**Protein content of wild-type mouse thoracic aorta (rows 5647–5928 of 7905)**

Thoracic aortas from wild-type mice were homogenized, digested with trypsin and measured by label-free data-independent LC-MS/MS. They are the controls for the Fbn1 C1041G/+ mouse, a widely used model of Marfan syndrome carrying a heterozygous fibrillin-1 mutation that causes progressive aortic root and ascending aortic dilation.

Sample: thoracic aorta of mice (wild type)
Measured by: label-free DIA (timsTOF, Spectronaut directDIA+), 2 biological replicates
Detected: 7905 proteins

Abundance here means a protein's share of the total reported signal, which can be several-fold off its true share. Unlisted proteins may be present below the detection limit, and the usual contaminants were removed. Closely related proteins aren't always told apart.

Transient receptor potential cation channel subfamily M member 7 (Trpm7) [Q923J1]: 5.2 ppm; Tyrosine-protein phosphatase non-receptor type 6 (Ptpn6) [P29351]: 5.2 ppm; ER degradation-enhancing alpha-mannosidase-like protein 3 (Edem3) [Q2HXL6]: 5.2 ppm; COMM domain-containing protein 1 (Commd1) [Q8K4M5]: 5.2 ppm; Galactose-1-phosphate uridylyltransferase (Galt) [Q03249]: 5.2 ppm; ATP-binding cassette sub-family D member 2 (Abcd2) [Q61285]: 5.2 ppm, found in 1 of 2; Kelch-like protein 26 (Klhl26) [Q8BGY4]: 5.2 ppm; Histone acetyltransferase KAT2B (Kat2b) [Q9JHD1]: 5.2 ppm; Serine/threonine-protein kinase STK11 (Stk11) [Q9WTK7]: 5.2 ppm; Stimulator of interferon genes protein (Sting1) [Q3TBT3]: 5.2 ppm; Hyaluronan and proteoglycan link protein 3 (Hapln3) [Q80WM5]: 5.2 ppm, found in 1 of 2.
Inactive tyrosine-protein kinase 7 (Ptk7) [Q8BKG3]: 5.2 ppm; Protein MIX23 (Mix23) [Q8R3Q6]: 5.2 ppm; Toll-like receptor 3 (Tlr3) [Q99MB1]: 5.2 ppm; E3 ubiquitin-protein ligase TRIM33 (Trim33) [Q99PP7]: 5.2 ppm; Activating signal cointegrator 1 complex subunit 1 (Ascc1) [Q9D8Z1]: 5.2 ppm; Probable ATP-dependent RNA helicase DDX27 (Ddx27) [Q921N6]: 5.2 ppm; Estradiol 17 beta-dehydrogenase 5 (Akr1c6) [P70694]: 5.1 ppm, found in 1 of 2; Large ribosomal subunit protein mL38 (Mrpl38) [Q8K2M0]: 5.1 ppm; Armadillo-like helical domain-containing protein 3 (Armh3) [Q6PD19]: 5.1 ppm; Leukocyte cell-derived chemotaxin 1 (Cnmd) [Q9Z1F6]: 5.1 ppm; Acidic fibroblast growth factor intracellular-binding protein (Fibp) [Q9JI19]: 5.1 ppm.
Bromodomain-containing protein 3 (Brd3) [Q8K2F0]: 5.1 ppm; Small ribosomal subunit protein bS16m (Mrps16) [Q9CPX7]: 5.1 ppm, found in 1 of 2; Protein arginine N-methyltransferase 3 (Prmt3) [Q922H1]: 5.1 ppm; Poly(A) RNA polymerase, mitochondrial (Mtpap) [Q9D0D3]: 5.1 ppm; Tumor protein p53-inducible protein 11 (Trp53i11) [Q4QQM4]: 5.1 ppm; Tripartite motif-containing 55 (Trim55/Trim63/Trim54) [G3X8Y1]: 5.1 ppm; Protein TANC1 (Tanc1) [Q0VGY8]: 5.1 ppm; Tetratricopeptide repeat protein 7A (Ttc7a) [Q8BGB2]: 5.1 ppm; A disintegrin and metalloproteinase with thrombospondin motifs 1 (Adamts1) [P97857]: 5.1 ppm; Eukaryotic translation initiation factor 5A-2 (Eif5a2) [Q8BGY2]: 5.1 ppm; Sorting nexin-14 (Snx14) [Q8BHY8]: 5.1 ppm.
Platelet-derived growth factor receptor-like protein (Pdgfrl) [Q6PE55]: 5.1 ppm; Dedicator of cytokinesis protein 2 (Dock2) [Q8C3J5]: 5.1 ppm; Inactive glycosyltransferase 25 family member 3 (Cercam) [A3KGW5]: 5.1 ppm; Ubiquinone biosynthesis protein COQ4 homolog, mitochondrial (Coq4) [Q8BGB8]: 5.1 ppm; Protein angel homolog 2 (Angel2) [Q8K1C0]: 5.1 ppm; Mitochondrial ubiquitin ligase activator of NFKB 1 (Mul1) [Q8VCM5]: 5.1 ppm; Katanin p60 ATPase-containing subunit A-like 1 (Katnal1) [Q8K0T4]: 5.1 ppm; P2X purinoceptor 1 (P2rx1) [P51576]: 5.1 ppm; Immunoglobulin heavy variable 1-80 (Ighv1-80) [A0A075B5Y3]: 5.1 ppm; Endoplasmic reticulum membrane adapter protein XK (Xk) [Q9QXY7]: 5.1 ppm; DNA ligase 3 (Lig3) [P97386]: 5.1 ppm.
Upstream stimulatory factor 1 (Usf1) [Q61069]: 5.1 ppm; RNA-binding protein 42 (Rbm42) [Q91V81]: 5.1 ppm; Follistatin-related protein 3 (Fstl3) [Q9EQC7]: 5.1 ppm; Serum amyloid P-component (Apcs) [P12246]: 5 ppm; Fibroblast growth factor receptor 1 (Fgfr1) [P16092]: 5 ppm; Emopamil-binding protein-like (Ebpl) [Q9D0P0]: 5 ppm; Odorant-binding protein 2a (Obp2a) [Q8K1H9]: 5 ppm, found in 1 of 2; non-specific serine/threonine protein kinase (Trp53rka) [Q5U452]: 5 ppm; Transcription initiation factor TFIID subunit 5 (Taf5) [Q8C092]: 5 ppm; Ras GTPase-activating protein 2 (Rasa2) [P58069]: 5 ppm; Protein FAM76B (Fam76b) [Q80XP8]: 5 ppm.
Voltage-dependent L-type calcium channel subunit alpha (Cacna1c) [A0A087WQT9]: 5 ppm; 6-phosphofructo-2-kinase/fructose-2,6-bisphosphatase 2 (Pfkfb2) [P70265]: 5 ppm; Immunoglobulin kappa variable 10-94 (Igkv10-94) [A0A075B5L1]: 5 ppm; Nucleolar complex protein 2 homolog (Noc2l) [Q9WV70]: 5 ppm; Leucine-rich repeat-containing protein 42 (Lrrc42) [Q8R2U7]: 5 ppm, found in 1 of 2; Diphthine methyltransferase (Dph7) [Q9CYU6]: 5 ppm; Unconventional myosin-Ig (Myo1g) [Q5SUA5]: 5 ppm; Ragulator complex protein LAMTOR3 (Lamtor3) [O88653]: 5 ppm; Basic helix-loop-helix ARNT-like protein 1 (Bmal1) [Q9WTL8]: 5 ppm; Rap guanine nucleotide exchange factor 2 (Rapgef2) [A0A0A6YWG7]: 5 ppm; Ribosome quality control complex subunit TCF25 (Tcf25) [Q8R3L2]: 5 ppm.
Ephrin type-A receptor 1 (Epha1) [Q60750]: 5 ppm; Ribonuclease P protein subunit p25-like protein (Rpp25l) [Q99JH1]: 5 ppm; Shiftless antiviral inhibitor of ribosomal frameshifting protein homolog (Shfl) [Q8CAK3]: 5 ppm; E1A-binding protein p400 (Ep400) [Q8CHI8]: 5 ppm; DNA replication licensing factor MCM3 (Mcm3) [P25206]: 5 ppm; Interferon regulatory factor 2-binding protein 1 (Irf2bp1) [Q8R3Y8]: 5 ppm; Syntaxin-binding protein 2 (Stxbp2) [Q64324]: 5 ppm; Ribosomal protein S6 kinase beta-1 (Rps6kb1) [Q8BSK8]: 5 ppm; Eukaryotic translation initiation factor 4E type 2 (Eif4e2) [D3Z729]: 5 ppm; Polynucleotide 5'-hydroxyl-kinase NOL9 (Nol9) [Q3TZX8]: 5 ppm; Galactosylgalactosylxylosylprotein 3-beta-glucuronosyltransferase 3 (B3gat3) [P58158]: 5 ppm.
TATA box-binding protein-like 1 (Tbpl1) [P62340]: 5 ppm; Polyamine-transporting ATPase 13A3 (Atp13a3) [Q5XF89]: 5 ppm; Solute carrier family 25 member 36 (Slc25a36) [Q922G0]: 5 ppm; BET1 homolog (Bet1) [O35623]: 5 ppm; Expressed sequence AI182371 (AI182371) [A0A2I3BRQ1]: 5 ppm; ER lumen protein-retaining receptor 3 (Kdelr3) [Q8R1L4]: 5 ppm; Retinoic acid receptor RXR-alpha (Rxra) [P28700]: 4.9 ppm; 3'-5' RNA helicase YTHDC2 (Ythdc2) [B2RR83]: 4.9 ppm; Xaa-Arg dipeptidase (Pm20d2) [A3KG59]: 4.9 ppm; Uncharacterized protein C11orf96 homolog (Ag2) [Q3UPL5]: 4.9 ppm; Glutamyl-tRNA(Gln) amidotransferase subunit B, mitochondrial (Gatb) [Q99JT1]: 4.9 ppm.
Telomerase protein component 1 (Tep1) [P97499]: 4.9 ppm; Anion exchange protein 3 (Slc4a3) [P16283]: 4.9 ppm; BBSome complex member BBS1 (Bbs1) [Q3V3N7]: 4.9 ppm; Macrophage migration inhibitory factor (Mif) [P34884]: 4.9 ppm; Transmembrane protein 41B (Tmem41b) [Q8K1A5]: 4.9 ppm; Ubiquitin carboxyl-terminal hydrolase 25 (Usp25) [P57080]: 4.9 ppm; Macrophage colony-stimulating factor 1 receptor (Csf1r) [P09581]: 4.9 ppm; GRB2-associated-binding protein 2 (Gab2) [Q9Z1S8]: 4.9 ppm; Solute carrier family 35 member A4 (Gm58354) [A0AAQ4VMW9]: 4.9 ppm; Ephrin-B1 (Efnb1) [P52795]: 4.9 ppm; 5-taurinomethyluridine-[tRNA] synthase subunit GTPB3, mitochondrial (Gtpbp3) [Q923K4]: 4.9 ppm.
TatD DNase domain containing 2 (Tatdn2) [B7ZNL9]: 4.9 ppm, found in 1 of 2; Pre-mRNA cleavage complex 2 protein Pcf11 (Pcf11) [G3X9Z4]: 4.9 ppm, found in 1 of 2; Pre-mRNA-processing factor 40 homolog B (Prpf40b) [Q80W14]: 4.9 ppm; NCK-interacting protein with SH3 domain (Nckipsd) [Q9ESJ4]: 4.9 ppm; Solute carrier family 37 (glucose-6-phosphate transporter), member 4 (Slc37a4) [A0A1L1SUI3]: 4.9 ppm; GPI alpha-1,4-mannosyltransferase I, stabilizing subunit (Pigx) [Q99LV7]: 4.9 ppm; Ras-related protein Rab-3C (Rab3c) [P62823]: 4.9 ppm; phosphatidylinositol-3,5-bisphosphate 3-phosphatase (Mtmr3) [B1ATD4]: 4.9 ppm; Autophagy-related protein 9A (Atg9a) [Q68FE2]: 4.9 ppm; Integrator complex subunit 7 (Ints7) [Q7TQK1]: 4.9 ppm; Hepatocyte growth factor-like protein (Mst1) [P26928]: 4.9 ppm.
F-box only protein 40 (Fbxo40) [P62932]: 4.9 ppm; GATOR2 complex protein WDR24 (Wdr24) [Q8CFJ9]: 4.9 ppm; Neogenin (Neo1) [P97798]: 4.9 ppm; Aldehyde dehydrogenase family 3 member B2 (Aldh3b2) [E9Q3E1]: 4.9 ppm, found in 1 of 2; G-rich sequence factor 1 (Grsf1) [Q8C5Q4]: 4.9 ppm; A-kinase anchoring protein 17A (Akap17a) [A0AAA9WW07]: 4.9 ppm; SR-related and CTD-associated factor 4 (Scaf4) [Q7TSH6]: 4.8 ppm; Transmembrane protein 161A (Tmem161a) [Q8VCA6]: 4.8 ppm; Large ribosomal subunit protein uL30-like 1 (Rpl7l1) [Q9D8M4]: 4.8 ppm; Thioredoxin domain-containing protein 15 (Txndc15) [Q6P6J9]: 4.8 ppm; Ubiquinol-cytochrome c reductase complex assembly factor 5 (Uqcc5) [Q8C1Q6]: 4.8 ppm.
Alpha/beta hydrolase domain-containing protein 17B (Abhd17b) [Q7M759]: 4.8 ppm; Outer dense fiber protein 2 (Odf2) [A3KGV1]: 4.8 ppm; Protein-tyrosine sulfotransferase 1 (Tpst1) [O70281]: 4.8 ppm; GPI-anchor transamidase component PIGU (Pigu) [Q8K358]: 4.8 ppm; DNA polymerase delta subunit 2 (Pold2) [O35654]: 4.8 ppm; TNF receptor-associated factor 6 (Traf6) [P70196]: 4.8 ppm; Synapsin-1 (Syn1) [O88935]: 4.8 ppm; Ribonuclease P protein subunit p29 (Pop4) [Q9CR08]: 4.8 ppm; Tumor necrosis factor alpha-induced protein 8 (Tnfaip8) [Q921Z5]: 4.8 ppm; Serine dehydratase-like (Sdsl) [Q8R238]: 4.8 ppm; Membralin (Tmem259) [Q8CIV2]: 4.8 ppm.
C-type lectin domain family 1 member B (Clec1b) [Q9JL99]: 4.8 ppm; C-Jun-amino-terminal kinase-interacting protein 3 (Mapk8ip3) [Q9ESN9]: 4.8 ppm; Anamorsin (Ciapin1) [Q8WTY4]: 4.8 ppm; Ubiquitin carboxyl-terminal hydrolase 13 (Usp13) [Q5BKP2]: 4.8 ppm; Mitochondrial import inner membrane translocase subunit TIM14 (Dnajc19) [Q9CQV7]: 4.8 ppm; Required for meiotic nuclear division protein 1 homolog (Rmnd1) [Q8CI78]: 4.8 ppm; Methyl-CpG-binding domain protein 3 (Mbd3) [Q9Z2D8]: 4.8 ppm; Cytochrome c oxidase assembly factor 6 homolog (Coa6) [Q8BGD8]: 4.8 ppm; Ubiquitin-conjugating enzyme E2 G1 (Ube2g1) [P62254]: 4.8 ppm; Nucleotidyltransferase MB21D2 (Mb21d2) [D3Z742]: 4.8 ppm; TATA-box binding protein associated factor 4 (Taf4) [A0A2I3BPN6]: 4.8 ppm.
ICOS ligand (Icoslg) [Q9JHJ8]: 4.8 ppm; Pentatricopeptide repeat-containing protein 2, mitochondrial (Ptcd2) [Q8R3K3]: 4.8 ppm; N-alpha-acetyltransferase 16, NatA auxiliary subunit (Naa16) [Q9DBB4]: 4.7 ppm; Astrocytic phosphoprotein PEA-15 (Pea15) [Q62048]: 4.7 ppm; FUN14 domain-containing protein 1 (Fundc1) [Q9DB70]: 4.7 ppm; ATP-binding cassette sub-family C member 5 (Abcc5) [Q9R1X5]: 4.7 ppm; Traf2 and NCK-interacting protein kinase (Tnik) [P83510]: 4.7 ppm; Biotin--protein ligase (Hlcs) [Q920N2]: 4.7 ppm; Ras and Rab interactor 3 (Rin3) [P59729]: 4.7 ppm; Protein phosphatase 1M (Ppm1m) [Q8BU27]: 4.7 ppm; Large ribosomal subunit protein mL66 (Mrps18a) [Q99N85]: 4.7 ppm.
Negative elongation factor E (Nelfe) [P19426]: 4.7 ppm; Interleukin-1 receptor-associated kinase 1 (Irak1) [Q62406]: 4.7 ppm; Monocarboxylate transporter 2 (Slc16a7) [O70451]: 4.7 ppm, found in 1 of 2; Carbonic anhydrase 13 (Ca13) [Q9D6N1]: 4.7 ppm; Magnesium-dependent phosphatase 1 (Mdp1) [Q9D967]: 4.7 ppm, found in 1 of 2; Adenine nucleotide translocase lysine N-methyltransferase (Antkmt) [Q501J2]: 4.7 ppm; Small EDRK-rich factor 2 (Serf2) [P84102]: 4.7 ppm, found in 1 of 2; Ankyrin repeat domain-containing protein 1 (Ankrd1) [Q9CR42]: 4.7 ppm; Synaptogyrin-1 (Syngr1) [O55100]: 4.7 ppm; Methylated-DNA--protein-cysteine methyltransferase (Mgmt) [P26187]: 4.7 ppm; Pleckstrin homology domain-containing family O member 1 (Plekho1) [Q9JIY0]: 4.7 ppm.
HEAT repeat-containing protein 1 (Heatr1) [G3X9B1]: 4.7 ppm; Methyltransferase HEMK2 (Hemk2) [Q6SKR2]: 4.7 ppm; Gamma-glutamylaminecyclotransferase (Ggact) [Q923B0]: 4.7 ppm; Calcium uniporter regulatory subunit MCUb, mitochondrial (Mcub) [Q810S1]: 4.7 ppm; OTU domain-containing protein 4 (Otud4) [B2RRE7]: 4.7 ppm; Synaptotagmin-like protein 4 (Sytl4) [Q9R0Q1]: 4.7 ppm; Mitochondrial tRNA-specific 2-thiouridylase 1 (Trmu) [Q9DAT5]: 4.7 ppm; Neuropeptide Y receptor type 1 (Npy1r) [Q04573]: 4.7 ppm; FAD-linked sulfhydryl oxidase ALR (Gfer) [P56213]: 4.7 ppm; IQ calmodulin-binding motif-containing protein 1 (Iqcb1) [Q8BP00]: 4.7 ppm; La-related protein 4B (Larp4b) [Q6A0A2]: 4.7 ppm.
Zinc finger, MYND-type containing 8 (Zmynd8) [A2A482]: 4.7 ppm; Negative elongation factor A (Nelfa) [Q8BG30]: 4.7 ppm; Neutral ceramidase (Asah2) [Q9JHE3]: 4.6 ppm; Methionine--tRNA ligase, mitochondrial (Mars2) [Q499X9]: 4.6 ppm; Thyroid hormone receptor alpha (Thra) [P63058]: 4.6 ppm; Serine/threonine-protein kinase tousled-like 2 (Tlk2) [O55047]: 4.6 ppm, found in 1 of 2; Odorant-binding protein 1a (Obp1a) [Q9D3H2]: 4.6 ppm, found in 1 of 2; Ubiquitin carboxyl-terminal hydrolase MINDY-1 (Mindy1) [Q76LS9]: 4.6 ppm; Integrator complex subunit 10 (Ints10) [Q8K2A7]: 4.6 ppm; Syntaxin-16 (Stx16) [Q8BVI5]: 4.6 ppm; Inositol hexakisphosphate kinase 1 (Ip6k1) [Q6PD10]: 4.6 ppm.
Serine racemase (Srr) [Q9QZX7]: 4.6 ppm; Importin-11 (Ipo11) [Q8K2V6]: 4.6 ppm; Leucine-rich repeat-containing protein 75A (Lrrc75a) [Q7TSF4]: 4.6 ppm; CMP-N-acetylneuraminate-beta-galactosamide-alpha-2,3-sialyltransferase 2 (St3gal2) [Q11204]: 4.6 ppm; Integrator complex subunit 5 (Ints5) [Q8CHT3]: 4.6 ppm; U3 small nucleolar RNA-associated protein 18 homolog (Utp18) [Q5SSI6]: 4.6 ppm; Lysophosphatidylcholine acyltransferase 1 (Lpcat1) [Q3TFD2]: 4.6 ppm; Phosphatidylserine decarboxylase proenzyme, mitochondrial (Pisd) [Q8BSF4]: 4.6 ppm; Sentrin-specific protease 3 (Senp3) [Q9EP97]: 4.6 ppm; Hepcidin (Hamp) [Q9EQ21]: 4.6 ppm; Regulator of G-protein signaling 6 (Rgs6) [Q9Z2H2]: 4.6 ppm.
Endoplasmic reticulum mannosyl-oligosaccharide 1,2-alpha-mannosidase (Man1b1) [A2AJ15]: 4.6 ppm; Histone-lysine N-methyltransferase EZH1 (Ezh1) [P70351]: 4.6 ppm; Serine--tRNA ligase, mitochondrial (Sars2) [Q9JJL8]: 4.6 ppm; Signal-induced proliferation-associated 1-like protein 1 (Sipa1l1) [Q8C0T5]: 4.6 ppm; Protocadherin gamma B1 (Pcdhgb1) [Q91XX8]: 4.6 ppm, found in 1 of 2; F-box only protein 10 (Fbxo10) [Q7TQF2]: 4.6 ppm; GRIP and coiled-coil domain-containing protein 2 (Gcc2) [Q8CHG3]: 4.6 ppm; RIKEN cDNA 2900026A02 gene (2900026A02Rik) [A0A1B0GR85]: 4.6 ppm, found in 1 of 2; Glycine N-methyltransferase (Gnmt) [Q9QXF8]: 4.6 ppm, found in 1 of 2; E3 ubiquitin-protein ligase MIB2 (Mib2) [Q8R516]: 4.6 ppm; Atrial natriuretic peptide-converting enzyme (Corin) [Q9Z319]: 4.6 ppm.
Ribonuclease P protein subunit p40 (Rpp40) [Q8R1F9]: 4.6 ppm; Poly(rC)-binding protein 3 (Pcbp3) [P57722]: 4.6 ppm; Pre-mRNA-splicing factor ISY1 homolog (Isy1) [Q69ZQ2]: 4.6 ppm; Large ribosomal subunit protein bL33m (Mrpl33) [Q9CQP0]: 4.6 ppm; DDB1- and CUL4-associated factor 1 (Dcaf1) [Q80TR8]: 4.6 ppm; Inhibitor of nuclear factor kappa-B kinase subunit alpha (Chuk) [Q60680]: 4.6 ppm; Ig kappa chain V-III region ABPC 22/PC 9245 (P01662): 4.6 ppm; Sphingosine kinase 1 (Sphk1) [Q8CI15]: 4.5 ppm; Surfeit locus protein 6 (Surf6) [P70279]: 4.5 ppm; DNA replication licensing factor MCM4 (Mcm4) [P49717]: 4.5 ppm; Cytohesin-1 (Cyth1) [Q9QX11]: 4.5 ppm.
Neuronal growth regulator 1 (Negr1) [Q80Z24]: 4.5 ppm; Aspartoacylase (Aspa) [Q8R3P0]: 4.5 ppm; Zinc fingers and homeoboxes protein 3 (Zhx3) [Q8C0Q2]: 4.5 ppm; Large neutral amino acids transporter small subunit 3 (Slc43a1) [Q8BSM7]: 4.5 ppm; Forkhead box protein K2 (Foxk2) [Q3UCQ1]: 4.5 ppm; SR-related CTD-associated factor 11 (Scaf11) [E9PZM7]: 4.5 ppm, found in 1 of 2; Torsin-1A (Tor1a) [Q9ER39]: 4.5 ppm; Cholesin (Chlsn) [Q9CXL3]: 4.5 ppm; Rho GTPase-activating protein 45 (Arhgap45) [Q3TBD2]: 4.5 ppm; Calcipressin-1 (Rcan1) [Q9JHG6]: 4.5 ppm, found in 1 of 2; Nectin-1 (Nectin1) [Q9JKF6]: 4.5 ppm.
F-box/LRR-repeat protein 8 (Fbxl8) [Q8CIG9]: 4.5 ppm; General transcription factor IIF subunit 2 (Gtf2f2) [Q8R0A0]: 4.5 ppm; Chronophin (Pdxp) [P60487]: 4.5 ppm; Bromodomain-containing protein 1 (Brd1) [G5E8P1]: 4.5 ppm; Queuine tRNA-ribosyltransferase accessory subunit 2 (Qtrt2) [B8ZXI1]: 4.5 ppm; U3 small nucleolar RNA-associated protein 4 homolog (Utp4) [Q8R2N2]: 4.5 ppm; AT-rich interactive domain-containing protein 2 (Arid2) [E9Q7E2]: 4.5 ppm; N-acetylgalactosaminyltransferase 7 (Galnt7) [Q80VA0]: 4.5 ppm; Urokinase plasminogen activator surface receptor (Plaur) [P35456]: 4.5 ppm; U3 small nucleolar RNA-associated protein 6 homolog (Utp6) [Q8VCY6]: 4.5 ppm; Chromodomain-helicase-DNA-binding protein 2 (Chd2) [E9PZM4]: 4.5 ppm, found in 1 of 2.
Proprotein convertase subtilisin/kexin type 6 (Pcsk6) [E9Q4D0]: 4.5 ppm; Intraflagellar transport protein 27 homolog (Ift27) [Q9D0P8]: 4.5 ppm; Cdc42 effector protein 4 (Cdc42ep4) [Q9JM96]: 4.5 ppm; Gigaxonin (Gan) [Q8CA72]: 4.5 ppm; Protein tyrosine phosphatase type IVA 3 (Ptp4a3) [Q9D658]: 4.5 ppm; Carboxypeptidase A4 (Cpa4) [Q6P8K8]: 4.5 ppm; Wnt inhibitory factor 1 (Wif1) [Q9WUA1]: 4.5 ppm; Very-long-chain (3R)-3-hydroxyacyl-CoA dehydratase 4 (Hacd4) [A2AKM2]: 4.5 ppm; Small ribosomal subunit protein mS35 (Mrps35) [Q8BJZ4]: 4.5 ppm; Bone marrow proteoglycan (Prg2) [Q61878]: 4.5 ppm; Cytidine and dCMP deaminase domain-containing protein 1 (Cdadc1) [Q8BMD5]: 4.5 ppm.
E3 ubiquitin-protein ligase RNF114 (Rnf114) [Q9ET26]: 4.5 ppm; Serine-rich coiled-coil domain-containing protein 2 (Ccser2) [Q3UHI0]: 4.4 ppm; Hexosyltransferase (Chpf2) [Q3UU43]: 4.4 ppm; Dual specificity calcium/calmodulin-dependent 3',5'-cyclic nucleotide phosphodiesterase 1C (Pde1c) [Q64338]: 4.4 ppm; BTB/POZ domain-containing protein KCTD5 (Kctd5) [Q8VC57]: 4.4 ppm; Glutaredoxin-2, mitochondrial (Glrx2) [Q923X4]: 4.4 ppm; Integrator complex subunit 12 (Ints12) [Q9D168]: 4.4 ppm, found in 1 of 2; Immunoglobulin heavy variable 1-85 (Ighv1-85) [A0A075B5Y6]: 4.4 ppm; 1-phosphatidylinositol 3-phosphate 5-kinase (Pikfyve) [Q9Z1T6]: 4.4 ppm; Protein rogdi homolog (Rogdi) [Q3TDK6]: 4.4 ppm; RNA-binding protein 7 (Rbm7) [Q9CQT2]: 4.4 ppm.
ADP-ribosylation factor-like protein 15 (Arl15) [Q8BGR6]: 4.4 ppm; Major facilitator superfamily domain-containing protein 6 (Mfsd6) [Q8CBH5]: 4.4 ppm; Small ribosomal subunit protein uS7m (Mrps7) [Q80X85]: 4.4 ppm; ATP synthase F(0) complex subunit 8 (Mtatp8) [P03930]: 4.4 ppm, found in 1 of 2; Plasminogen activator inhibitor 2, macrophage (Serpinb2) [P12388]: 4.4 ppm; Synapse defective 1, Rho GTPase, homolog 2 (C. elegans) (Syde2) [A0A0G2JEY9]: 4.4 ppm; Transcriptional adapter 3 (Tada3) [Q8R0L9]: 4.4 ppm, found in 1 of 2; SAM and SH3 domain-containing protein 1 (Sash1) [P59808]: 4.4 ppm; Selenoprotein H (Selenoh) [Q3UQA7]: 4.4 ppm; Activating signal cointegrator 1 (Trip4) [Q9QXN3]: 4.4 ppm; Zinc finger MIZ domain-containing protein 1 (Zmiz1) [Q6P1E1]: 4.4 ppm.
Protein Wnt-9a (Wnt9a) [Q8R5M2]: 4.4 ppm; Ena/VASP-like protein (Evl) [E9PVP4]: 4.4 ppm; Proline-rich protein 14 (Prr14) [Q7TPN9]: 4.4 ppm; ATP synthase peripheral stalk subunit F6, mitochondrial (Atp5pf) [P97450]: 4.4 ppm; Rab-like protein 3 (Rabl3) [Q9D4V7]: 4.4 ppm; Polycomb protein Suz12 (Suz12) [Q80U70]: 4.4 ppm; Proteinase-activated receptor 1 (F2r) [P30558]: 4.4 ppm.